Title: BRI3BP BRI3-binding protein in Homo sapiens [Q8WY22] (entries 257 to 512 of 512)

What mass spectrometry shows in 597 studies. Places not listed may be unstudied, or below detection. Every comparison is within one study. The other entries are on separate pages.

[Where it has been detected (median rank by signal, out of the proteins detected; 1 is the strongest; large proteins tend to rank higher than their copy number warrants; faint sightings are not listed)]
  HEK293A cells | rank 2800 of 4400 (1 study)
  right atrial appendage | rank 2700 of 3900 (1 study)
  Huh7 cells (Homo sapiens with SARS coronavirus) | rank 3500 of 6500 (1 study)
  U937 cells | rank 3200 of 5400 (4 studies, 1900 to 4400)
  SD-1 cells | rank 3300 of 5700 (1 study)
  pancreatic stroma | rank 3200 of 5300 (1 study)
  RKO cells | rank 3500 of 6500 (6 studies, 2100 to 4800)
  liver | rank 3200 of 5200 (8 studies, middle half 2700 to 3800)
  DU145 cells | rank 3500 of 6200 (2 studies, 2600 to 4300)
  tumor pericytes | rank 3300 of 5600 (1 study)
  MM1 cells | rank 3300 of 5600 (4 studies, 2000 to 3500)
  substantia nigra | rank 3200 of 5200 (1 study)
  cholangiocytes | rank 3800 of 7500 (1 study)
  MelJuSo cells | rank 3600 of 6700 (1 study)
  liver sinusoidal endothelial cells | rank 3700 of 6800 (1 study)
  LGG275 astrocytoma cells | rank 3200 of 5300 (1 study)
  HUVEC | rank 4300 of 8900 (2 studies, 3500 to 5000)
  iPSC-derived cardioids | rank 3100 of 4600 (1 study)
  iPSC-derived astrocytes | rank 3700 of 6800 (3 studies, 3300 to 3800)
  IGROV1 cells | rank 3300 of 5200 (1 study)
  OVCAR-3 cells | rank 4200 of 8700 (2 studies, 3000 to 5400)
  MCF7 and T47D cells | rank 3900 of 7400 (1 study)
  pericytes (Homo sapiens with Human immunodeficiency virus 1 with Severe acute respiratory syndrome coronavirus 2) | rank 3700 of 6500 (1 study)
  ovarian tumor | rank 3900 of 7300 (3 studies, 3600 to 4100)
  NCI-H2030 cells | rank 3600 of 6200 (1 study)
  lung microvascular endothelial cells | rank 3100 of 4600 (1 study)
  H1299 cells | rank 4000 of 7500 (2 studies, 3600 to 4500)
  placenta barrier model | rank 3900 of 7200 (1 study)
  SaOS-2 cells | rank 3900 of 7000 (1 study)
  U1 cells (Homo sapiens with Human immunodeficiency virus 1) | rank 3700 of 6400 (1 study)
  GP2d cells | rank 3800 of 6700 (1 study)
  IMR-90 cells | rank 4300 of 8500 (1 study)
  glioma stem cells | rank 3900 of 7000 (3 studies, 1000 to 4300)
  Flp-In 293 cells | rank 4100 of 7700 (1 study)
  HT-1080 cells | rank 4300 of 8200 (3 studies, 3200 to 4400)
  SET-2 cells | rank 3600 of 5900 (1 study)
  high-grade glioma | rank 3200 of 4600 (1 study)
  pericytes | rank 3800 of 6500 (1 study)
  RS4;11 cells | rank 3600 of 5800 (1 study)
  SH-SY5Y cells | rank 4100 of 7500 (7 studies, 1900 to 6300)
  brain organoids (Homo sapiens with Oropouche virus) | rank 3500 of 5200 (1 study)
  SK-MEL-28 cells | rank 5000 of 11000 (1 study)
  CaOV3 cells | rank 3400 of 5000 (1 study)
  iPSC-derived retinal pigment epithelium | rank 4200 of 7600 (1 study)
  pericytes (Homo sapiens with Severe acute respiratory syndrome coronavirus 2) | rank 3900 of 6500 (1 study)
  Caco-2 cells (Homo sapiens with Severe acute respiratory syndrome coronavirus 2) | rank 3500 of 5200 (3 studies, 2100 to 3800)
  UT-7 cells | rank 3800 of 5900 (1 study)
  SNU-C5 cells (Homo sapiens with Escherichia coli) | rank 4700 of 9100 (1 study)
  SK-MEL-2 cells | rank 4000 of 6600 (1 study)
  MOLT-4 cells | rank 3900 of 6100 (1 study)
  SNU-C5 cells | rank 4500 of 8000 (1 study)
  GSC456 glioblastoma stem cells | rank 4200 of 7000 (1 study)
  DKFZ-BT66 cells | rank 3800 of 5700 (1 study)
  TIG-3 cells | rank 4100 of 6700 (1 study)
  OVCAR-8 cells | rank 3900 of 6000 (1 study)
  293T cells | rank 4400 of 7600 (1 study)
  LPS141 cells | rank 4100 of 6600 (1 study)
  iPSC-derived neurons | rank 4500 of 8100 (3 studies, 1900 to 4700)
  umbilical vein endothelial cells | rank 3800 of 5600 (2 studies, 3700 to 3900)
  293T cells (Homo sapiens with Severe acute respiratory syndrome coronavirus 2) | rank 4400 of 7600 (1 study)
  Huh7 cells (Homo sapiens with Severe acute respiratory syndrome coronavirus 2) | rank 4400 of 7600 (1 study)
  lung | rank 4800 of 8800 (3 studies, 2000 to 6600)
  GAMG cells | rank 4400 of 7400 (1 study)
  TEX cells | rank 4200 of 6800 (1 study)
  K029A cells | rank 4100 of 6300 (1 study)
  hippocampal graft (Homo sapiens with Mus musculus) | rank 4500 of 7600 (1 study)
  liver spheroids | rank 4000 of 5900 (1 study)
  pluripotent stem cells | rank 3900 of 5600 (1 study)
  colorectal cancer organoids | rank 4100 of 6200 (1 study)
  aortic endothelial cells | rank 4900 of 8600 (1 study)
  liver endothelial cells | rank 4900 of 8400 (1 study)
  Hep3B2.1-7 cells | rank 4300 of 6600 (1 study)
  lung endothelial cells | rank 4900 of 8500 (1 study)
  proximal tubular epithelial cells | rank 4200 of 6400 (1 study)
  MEL202 R625G-DEG cells | rank 4700 of 7900 (1 study)
  osteosarcoma cells | rank 4500 of 7100 (1 study)
  iPSC-derived midbrain progenitor cells | rank 4400 of 6700 (1 study)
  NALM-6 cells | rank 4900 of 8100 (1 study)
  QBI-293 cells | rank 4500 of 7000 (1 study)
  mesenchymal stem cells | rank 4400 of 6800 (1 study)
  brain endothelial cells | rank 5000 of 8500 (1 study)
  breast tumor | rank 4400 of 6700 (1 study)
  blood outgrowth endothelial cells | rank 4900 of 8300 (1 study)
  skin tumor | rank 4400 of 6500 (1 study)
  cancer cell lines | rank 4500 of 6600 (1 study)
  kidney cortex | rank 4300 of 6200 (1 study)
  giant cell tumor of bone cells | rank 4600 of 7000 (1 study)
  cardiac endothelial cells | rank 5100 of 8400 (1 study)
  WM239A cells | rank 4700 of 7100 (1 study)
  1BR3-hTERT cells | rank 4800 of 7400 (1 study)
  U-87 MG cells | rank 4900 of 7400 (1 study)
  OV81.2 cells | rank 4800 of 7200 (1 study)
  OPM-2 cells | rank 5100 of 8100 (1 study)
  bone marrow mesenchymal stem cells | rank 4800 of 7100 (1 study)
  Huh7 cells (Homo sapiens with MERS coronavirus) | rank 4700 of 6900 (1 study)
  medulloblastoma tumor | rank 5200 of 8300 (1 study)
  ARPE-19 cells | rank 5200 of 8300 (1 study)
  BT-549 cells | rank 4800 of 7000 (1 study)
  medulloblastoma | rank 5100 of 7700 (2 studies, 5000 to 5200)
  LM2 cells | rank 4900 of 7100 (1 study)
  skin organoid epidermis | rank 4900 of 7100 (1 study)
  NCI-H1568 cells | rank 5000 of 7200 (1 study)
  kidney endothelial cells | rank 5400 of 8500 (1 study)
  NCI-H660 cells | rank 5800 of 9500 (1 study)
  valve interstitial cells | rank 5200 of 7600 (1 study)
  pancreatic tumor | rank 5600 of 8200 (2 studies, 5300 to 5900)
  embryoid bodies | rank 6500 of 9500 (1 study)
  1321N1 cells | rank 7500 of 11000 (1 study)

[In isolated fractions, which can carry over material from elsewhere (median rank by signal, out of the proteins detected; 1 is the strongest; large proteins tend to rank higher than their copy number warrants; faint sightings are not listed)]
  HEK293 cells, mitochondria | rank 360 of 7000 (2 studies, 330 to 380)
  MDA-MB-231 cells, mitochondria | rank 280 of 2100 (1 study)
  NB-EBC1 cells, plasma membrane | rank 590 of 5000 (1 study)
  P493-6 cells, membranes | rank 490 of 2700 (1 study)
  HEK293F cells, microsomes | rank 560 of 3500 (1 study)
  neuroblastoma xenograft, plasma membrane | rank 630 of 4300 (1 study)
  HEK293T cells, REEP5-positive ER membrane vesicles | rank 590 of 3700 (1 study)
  IMR-5 cells, plasma membrane | rank 680 of 4500 (1 study)
  MCF7 cells, membrane and organelle fraction | rank 430 of 1800 (1 study)
  MDS-L cells, nucleus | rank 570 of 2400 (1 study)
  hippocampus, lysis buffer extract | rank 770 of 4300 (1 study)
  brain white matter, myelin | rank 860 of 4600 (1 study)
  NBL-S cells, plasma membrane | rank 930 of 4800 (1 study)
  SH-SY5Y cells, plasma membrane | rank 920 of 4600 (1 study)
  HCT116 cells, nucleus | rank 970 of 4700 (1 study)
  SK-N-AS cells, plasma membrane | rank 970 of 4400 (1 study)
  LNCaP cells, extracellular vesicles | rank 940 of 3800 (1 study)
  hippocampus, RIPA buffer extract | rank 980 of 4200 (1 study)
  SHEP21N cells, membranes | rank 880 of 3200 (1 study)
  SK-N-BE(2)-C cells, plasma membrane | rank 1100 of 4900 (1 study)
  fibroblasts, mitochondria-enriched membranes | rank 890 of 3100 (1 study)
  Kelly cells, plasma membrane | rank 940 of 3400 (1 study)
  rhabdomyosarcoma cells, membranes | rank 1100 of 4500 (1 study)
  HEK293F cells, cytoplasm | rank 1600 of 5700 (1 study)
  glioblastoma cells, mitochondria-associated membranes | rank 2200 of 7500 (1 study)

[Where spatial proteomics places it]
  endoplasmic reticulum (UniProt gives mitochondrion) | Flp-In 293 cells, MRC-5 cells, HEK293 cells, A549 cells
  endoplasmic reticulum, including peroxisome (UniProt gives mitochondrion) | HCC827 cells, NCI-H322 cells

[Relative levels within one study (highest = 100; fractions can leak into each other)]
  MCF7 cells 100, HCC70 cells 73, LCC2 cells 72, HCC1954 cells 71, down to HCC1187 cells 39
  MCF7 cells 100, HCC1419 cells 78, BT-20 cells 72, T47D cells 69, down to MDA-MB-157 cells 47
  Kupffer cells 100, hepatocytes 30, hepatic stellate cells 11, liver sinusoidal endothelial cells 6
  ML-2 cells 100, HL-60 cells 98, OCI-AML2 cells 61, NB4 cells 47, down to MM6 cells 8
  SK-MEL-1 cells 100, SH-4 cells 61, SK-MEL-3 cells 51, A375 cells 30, down to G-361 cells 23
  MN-60 cells 100, Kasumi-10 cells 63, COG-LL-394h cells 54, TMD5 cells 43, down to BE-13 cells 23
  Jurkat cells 100, HEK293T cells 38, SK-N-AS cells 38, CAL-33 cells 35
  HCT116 cells 100, HEK293T cells 58, RPE1 cells 46, U2OS cells 38
  PLC/PRF/5 cells 100, Hep3B cells 75, SNU-387 cells 59, PH5CH hepatocytes 58, down to Huh7 cells 26
  MCF7 cells 100, Jurkat cells 85, BLM cells 49, SK-MEL-2 cells 42, down to K562 cells 16
  AsPC-1 cells 100, PANC-1 cells 39, HPAC cells 25, Panc 10.05 cells 25, down to MIA PaCa-2 cells 7
  PLC/PRF/5 cells 100, Hep3B cells 75, SNU-387 cells 58, PH5CH cells 58, down to Huh7 cells 26
  MDA-MB-231 cells mitochondria 100, MCF-12F cells mitochondria 22, T47D cells mitochondria 14
  NOMO-1 cells 100, MOLM-16 cells 67, K562 cells 31
  fractions of HEK293T cells: REEP5-positive ER membrane vesicles 100, microsomes 7, whole 2
  fractions of HEK293T cells: SEC61b-positive ER membrane vesicles 100, microsomes 10, whole 5
  fractions of MDA-MB-231 cells: motile vesicles 100, large extracellular vesicles 76, blebbisomes 72, small extracellular vesicles 13

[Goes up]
  human 22Rv1 prostate cancer cells vs human RWPE-1 benign prostate epithelial cells | 22Rv1 prostate cancer cells vs benign RWPE-1 cells, both in MEM | 1.9-fold (n=3)
  primary human brain astrocytes cultured from healthy cortical tissue | HIV-1 and SARS-CoV-2 co-infection vs mock | 1.4-fold (n=3)
  human CRL-1620 brain cancer cells | Plasmax vs EMEM culture medium | quantified only in Plasmax (n=3)
  cultured human cells | STM METTL3 inhibitor vs DMSO | 1.4-fold (n=4)
  adipocytes differentiated in culture from stromal vascular fraction cells of human subcutaneous adipose tissue | rosiglitazone vs solvent control | 2.9-fold (n=7)
  microdissected parenchymal regions of pancreas from pancreatic ductal adenocarcinoma patients | neoplastic parenchyma vs histologically healthy acinar parenchyma | 2.1-fold (n=9)
  human gingival fibroblasts cultured in vitro | HSV-1 infection 36 h vs 0 h | 1.7-fold (n=3)
  human gingival fibroblasts cultured in vitro | HSV-1 infection 72 h vs 0 h | 1.8-fold (n=3)
  patient-derived GNS166 glioma stem cells cultured as adherent neural stem cell cultures | 5 µM FRB44 vs untreated | 1.5-fold (n=4)
  human HEK293 Flp-In T-REx cells | ATP5MG-tFT expression vs no fusion protein | 2-fold (n=4)
  human HEK293T cells | chronic heat stress 39 °C for 4 days vs 37 °C, Hsp90β knockout | 2-fold (n=3)
  human HEK293T cells | MG132 vs DMSO in cysteine-free medium | 2-fold (n=4)
  human HFF-1 foreskin fibroblasts | HCMV infection (72 h) vs mock, in wild-type cells | 1.5-fold (n=4)
  human HMC3 microglial cells | narciclasine (24 h) vs DMSO | 2-fold (n=3)
  human HT-1080 fibrosarcoma cells | RSL3 vs vehicle (DMSO) | 1.4-fold (n=3)
  day-12 induced neurons derived from human H9 embryonic stem cells | FAM134A/B/C, TEX264 and CCPG1 quintuple knockout vs wild type | 1.4-fold (n=3)
  human induced pluripotent stem cells 201B7 vs human dermal fibroblasts HDF1388 in culture | iPSC 201B7 vs parental dermal fibroblasts | 1.7-fold (n=3)
  human induced pluripotent stem cells differentiated into keratinocytes in culture | day 17 of differentiation vs day 0 | 3.3-fold (n=5)
  human Ff-I01 iPSCs differentiated into hepatocyte-like cells in 2D culture | day 4 of differentiation vs day 0 iPSCs | 3.2-fold (n=2)
  human Ff-I01 iPSCs differentiated into hepatocyte-like cells in 2D culture | day 7 of differentiation vs day 0 iPSCs | 2.7-fold (n=3)
  human Ff-I01 iPSCs differentiated into hepatocyte-like cells in 2D culture | day 9 of differentiation vs day 0 iPSCs | 2.3-fold (n=3)
  human Ff-I01 iPSCs differentiated into hepatocyte-like cells in 2D culture | day 11 of differentiation vs day 0 iPSCs | 2.2-fold (n=3); this study has 3 more such comparisons
  human K562 leukemia cells | CDS2 knockout vs control sgRNA | 1.8-fold (n=4)
  liver tissue from patients with hepatocellular carcinoma | hepatocellular carcinoma tumor vs adjacent non-tumor tissue | 1.5-fold (n=124)
  human LNCaP prostate cancer cells vs human RWPE-1 benign prostate epithelial cells | LNCaP prostate cancer cells vs benign RWPE-1 cells, both in MEM | 1.7-fold (n=3)
  early-stage non-small cell lung cancer tumours | large cell neuroendocrine carcinoma vs adenocarcinoma | 1.9-fold (n=10)
  mitochondria isolated from COX4I1-knockout human MOLM-13 leukemia cells | wild-type COX4I1 cDNA vs empty vector | 1.4-fold (n=3)
  human PANC-1 pancreatic carcinoma cells | vvDD-IL2 vaccinia virus infection vs mock | 1.4-fold (n=4)
  human PaTu-8902 pancreatic cancer cells | 5 uM brequinar (7 days) vs DMSO | 1.4-fold (n=3)
  human PaTu-8988T pancreatic cancer cells | 5 uM brequinar (24 h) vs DMSO | 1.3-fold (n=3)
  laser-microdissected cells from formalin-fixed prostate tissue of a patient with signet ring cell carcinoma | signet ring carcinoma cells vs non-cancerous epithelial cells | 2.7-fold (n=3)
  human SH-SY5Y neuroblastoma cells | retinoic acid in 10% FBS for 6 days vs undifferentiated | 4.4-fold (n=3)
  human SH-SY5Y neuroblastoma cells | retinoic acid in 3% FBS for 6 days vs undifferentiated | 3.3-fold (n=3)
  sonicate fluid from arthroplasty components removed at revision surgery from people | periprosthetic joint infection vs non-infectious arthroplasty failure | 2.3-fold (n=24)
  human U251 glioblastoma cells under continuous temozolomide treatment | temozolomide for 3 days vs untreated | 1.7-fold (n=5)
  human U251 glioblastoma cells under continuous temozolomide treatment | temozolomide for 6 days vs untreated | 2.6-fold (n=5)
  human U251 glioblastoma cells under continuous temozolomide treatment | temozolomide for 10 days vs untreated | 2-fold (n=5)
  human U-2 OS osteosarcoma cells | CPSF6 knockdown vs non-silencing control, both at 32 °C | 1.7-fold (n=4)
  human U937 promonocytic cells | DON vs untreated | 1.5-fold (n=3)
  human U937 promonocytic cells | DON plus prostratin vs untreated | 1.5-fold (n=3)
  human WaGa Merkel cell carcinoma cells | TA shRNA knockdown vs no knockdown, both with doxycycline for 9 days | 1.6-fold (n=3)

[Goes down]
  primary B cells isolated from human peripheral blood and cultured | EBV infection (2 days) vs uninfected | 1.5-fold (n=3)
  brain organoids derived from human induced pluripotent stem cells | novel reassortant OROV infection vs mock | 1.9-fold (n=3)
  human Calu-3 lung adenocarcinoma cells | ancestral SARS-CoV-2 (7 days) vs UV-inactivated ancestral virus | 1.3-fold (n=3)
  primary chronic lymphocytic leukemia B cells from peripheral blood of patients, cultured ex vivo | 96 h after BCR stimulation vs before stimulation | 1.5-fold (n=6)
  human neocortex-derived neuroepithelial stem cell cultures | 120 days of differentiation vs undifferentiated stem cells | 1.9-fold (n=2)
  embryoid bodies differentiated from human hi12 iPSCs vs human hi12 induced pluripotent stem cells | embryoid bodies vs iPSCs | 1.4-fold (n=3)
  laser-microdissected epithelial cells from human fallopian tube lesions and high-grade serous carcinoma | invasive carcinoma vs FOXJ1-negative epithelium | 2.4-fold (n=6)
  human Flp-In T-REx HEK293 cells inducibly expressing V5-FLAG-tagged GCase or empty vector | E326K GCase overexpression vs empty vector | 1.4-fold (n=2)
  human Flp-In T-REx HEK293 cells inducibly expressing V5-FLAG-tagged GCase or empty vector | L444P GCase overexpression vs empty vector | 1.3-fold (n=2)
  human HEK293 cells | COX6B1 knockout vs wild type | 1.5-fold (n=3)
  human HT-29 colorectal adenocarcinoma cells | 25 µM mitragynine (24 h) vs DMSO vehicle | 2.3-fold (n=5)
  human HT-29 colorectal adenocarcinoma cells | 50 µM mitragynine (24 h) vs DMSO vehicle | 2-fold (n=5)
  human iPSC-derived cells carrying doxycycline-inducible NGN2, cultured feeder-free | day 7 of neuronal induction vs undifferentiated iPSCs | 1.7-fold (n=3)
  macrophages differentiated from human induced pluripotent stem cells | IFNγ plus LPS (48 h) vs untreated | 1.6-fold (n=3)
  human K562 chronic myeloid leukemia cells and their imatinib-resistant derivative ImR | imatinib-resistant ImR vs parental K562, both drug-free | 1.4-fold (n=4)
  fresh-frozen tumour tissue from patients with liver or bile duct cancers | hepatocellular carcinoma vs intrahepatic cholangiocarcinoma on normal liver | 2-fold (n=6)
  MM134 human lobular carcinoma cell xenograft tumours grown intraductally in mouse mammary glands | ovariectomy with vehicle vs intact mice with vehicle | 2.8-fold (n=5)
  human MM.1S multiple myeloma cells | pomalidomide (24 h) vs DMSO | 1.6-fold (n=2)
  orthotopic tumours from human VCaP prostate cancer cells grown in the prostate of male nude mice | castration-resistant VCaP-CR vs hormone-naive VCaP tumours | 2.7-fold (n=3)
  in vitro differentiated human SGBS adipocytes | 10 µM TBBPA vs DMSO (8 days) | 1.7-fold (n=4)
  in vitro differentiated human SGBS adipocytes | 10 µM TCBPA vs DMSO (8 days) | 1.6-fold (n=4)
  human SH-SY5Y neuroblastoma cells | retinoic acid (7 days) vs vehicle | quantified only in vehicle 7 d (n=3)
  human THP-1 cells | Semliki Forest virus infection vs mock | 1.6-fold (n=4)
  human WI-38 fibroblast cells | aging vs control | 1.6-fold

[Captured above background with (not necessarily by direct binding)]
  anti-HA pull-downs from human A549 cells expressing HA-tagged viral proteins | HA-SARS-CoV NSP6 pull-down vs control pull-down | quantified only in SARS NSP6 (n=4)
  anti-HA pull-downs from human A549 cells expressing HA-tagged viral proteins | HA-SARS-CoV-2 NSP6 pull-down vs control pull-down | quantified only in SARS2 NSP6 (n=4)
  GFP pull-downs from human cultured epithelial cells | TXNDC15-GFP pull-down vs control IP | 79-fold (n=2)
  neutravidin pull-downs of clicked probe-labeled proteins from human epithelial cancer cells | x-alk-IAA probe with UV vs DMSO vehicle | quantified only in x-alk-IAA UV (n=4)
  neutravidin pull-downs of clicked probe-labeled proteins from human epithelial cancer cells | x-alk-IAA probe with UV vs without UV | 8.3-fold (n=4)
  streptavidin pull-downs of miniTurbo proximity labelling in human Flp-In T-REx 293 cells | RIPK2-miniTurbo pull-down vs GFP-miniTurbo, both DMSO | 2.3-fold (n=3)
  GFP-Trap pull-downs from human HEK293T cells transiently expressing split-Venus constructs | ARL6IP1 homodimer (V1-ARL6IP1/V2-ARL6IP1) pull-down vs Venus control | quantified only in ARL6IP1 homodimer (n=3)
  GFP-Trap pull-downs from human HEK293T cells transiently expressing split-Venus constructs | ARL6IP1-FAM134B heterodimer (V1-ARL6IP1/V2-FAM134B) pull-down vs Venus control | quantified only in Heterodimer (n=3)
  anti-GFP BiCAP pull-downs from human HEK293T cells co-expressing V1 and V2 constructs | FAM134B BiCAP pull-down vs control vector pull-down | 15-fold (n=3)
  anti-GFP BiCAP pull-downs from human HEK293T cells co-expressing V1 and V2 constructs | FAM134B BiCAP pull-down vs control vector pull-down, both with Torin 1 | 16-fold (n=3)
  anti-FLAG pull-downs from human HEK293T cells co-expressing PLD3 and FICD | PLD3-FLAG pull-down vs untagged PLD3 control | 12-fold (n=3)
  anti-FLAG pull-downs from mitochondria of human HEK293T cells | TOMM22-FLAG pull-down vs empty vector pull-down | 2.5-fold (n=4)
  human HEK293T cells expressing EMC3-mScarlet epitope-tag constructs | ER-tag anti-HA IP vs control-tag IP | quantified only in ER IP (n=3)
  anti-His magnetic bead pull-downs from lysates of human Huh7 cells | His-VHHp62 pull-down vs beads without VHHp62 | 4.4-fold (n=3)
  anti-GFP pull-downs from human MCF-7 cells overexpressing GFP-tagged proteins vs anti-GFP pull-downs from human MCF-7 cells overexpressing GFP | GFP-TSPN6 pull-down vs GFP alone | 5.6-fold (n=4)
  biotin-azide Neutravidin pull-downs of photo-crosslinked probe-labelled proteins from human SJSA-1 cells | OB-b3 probe (1 µM) vs null probe (20 µM) | quantified only in OB-b3 probe (n=4)
  biotin-azide Neutravidin pull-downs of photo-crosslinked probe-labelled proteins from human SJSA-1 cells | PP-2 probe (5 µM) vs null probe (20 µM) | quantified only in PP-2 probe (n=4)
  streptavidin-type (NeutrAvidin) enrichment of probe-labelled proteins from human SJSA-1 cells | OB-b3 probe vs parent compound OB-b alone | quantified only in probe (n=4)
  biotin-neutravidin enrichments of photo-crosslinked, clicked proteins from human SJSA-1 osteosarcoma cells | probe PP-2 vs parent compound without probe | quantified only in probe (n=4)
  BioID proximity-labelled proteins from human T-REx HEK293 cells | NS2A BioID vs negative control | 15-fold (n=3)
  BioID proximity-labelled proteins from human T-REx HEK293 cells | NS2B BioID vs negative control | 11-fold (n=4)
  anti-GFP pull-downs from human U2OS cells | GFP-FAM134B pull-down vs GFP alone | quantified only in FAM134B DMSO (n=3)

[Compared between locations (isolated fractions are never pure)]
  extracellular vesicles isolated by density gradient from postmortem brain tissue of individuals with Alzheimer's disease | density fraction 7 (mitochondria-enriched EVs) vs fraction 4 (endo-lysosomal-enriched EVs) | 2.4-fold higher (n=8)
  Homo sapiens CD4+ T cells | nucleus vs cytosol, resting cells | 6.9-fold higher (n=3)
  Homo sapiens CD4+ T cells | membrane/organelle fraction vs cytosol, resting cells | 9.3-fold higher (n=3)
  cortical brain tissue of healthy adult humans | isolated cerebral vessels vs bulk cortical tissue | 7.7-fold higher (n=4)
  laser-microdissected epithelial cells from human fallopian tube lesions and high-grade serous carcinoma | FOXJ1-positive vs FOXJ1-negative epithelium | 1.9-fold lower (n=25)
  Homo sapiens HEK293F cells | nuclear fraction vs cytoplasmic fraction | 1.9-fold lower (n=4)
  human HEK293T cells expressing cleavable epitope-tagged REEP5 | microsomes vs cell lysate | 3-fold higher (n=3)
  Homo sapiens | liver sinusoidal endothelial cells vs hepatocytes | 3.8-fold lower (n=3)
  extracellular vesicles from human MDA-MB-231 breast cancer cells | MoVes vs small EVs | 8.1-fold higher (n=3)
  Homo sapiens | ductal organoids vs exocrine tissue | 2.8-fold higher (n=2)
  Homo sapiens | PC3 vs 22RV1 cells, both vehicle controls in full medium | 6.5-fold lower (n=2)

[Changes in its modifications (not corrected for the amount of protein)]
  K43 acetylation (Q8WY22): human HAP1 cells | HDAC3 knockout with catalytically inactive HDAC3 vs wild type | 1.4-fold lower (n=3)
  S248 phosphorylation (Q8WY22): human HCT116 cells | Salmonella infection (30 min) vs uninfected | 2-fold higher (n=3)
  S248 phosphorylation (Q8WY22): human HCT116 cells | Salmonella infection (2 h) vs uninfected | 2-fold higher (n=3)
  S248 phosphorylation (Q8WY22): human MCF7 breast cancer cells | long-term estrogen-deprived (LTED) vs parental, both serum-starved and unstimulated | 3.7-fold higher (n=3)
  S248 phosphorylation (Q8WY22): human PANC-1 pancreatic carcinoma cells | vvDD-IL2 vaccinia virus infection vs mock | 1.4-fold higher (n=4)
  S248 phosphorylation (Q8WY22): human U2OS cells | thapsigargin (1 h) vs DMSO control | 7.1-fold higher (n=4)